Schizosaccharomyces pombe utp10 – U3 small nucleolar RNA-associated protein 10

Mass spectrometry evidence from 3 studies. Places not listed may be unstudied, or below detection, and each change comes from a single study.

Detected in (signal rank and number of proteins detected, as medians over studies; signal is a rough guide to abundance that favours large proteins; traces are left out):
* cultured cells  rank 650 of 3000 (2 studies, 520 to 780)

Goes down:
* phosphate-free medium for 4 h vs before starvation — Schizosaccharomyces pombe whole-cell lysates — 1.3×
* phosphate-free medium for 8 h vs before starvation — Schizosaccharomyces pombe whole-cell lysates — 1.8×
* phosphate-free medium for 12 h vs before starvation — Schizosaccharomyces pombe whole-cell lysates — 1.8×
* phosphate-free medium for 24 h vs before starvation — Schizosaccharomyces pombe whole-cell lysates — 2.2×